Cavia porcellus Collagen type XI alpha 1 chain (COL11A1)

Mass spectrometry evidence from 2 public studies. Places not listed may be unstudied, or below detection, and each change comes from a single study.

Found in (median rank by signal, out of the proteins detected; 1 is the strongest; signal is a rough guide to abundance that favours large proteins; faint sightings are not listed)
sclera: no. 810 of 6100 (1 study)
cochlea: no. 530 of 1300 (1 study)
choroid: no. 4300 of 6700 (1 study)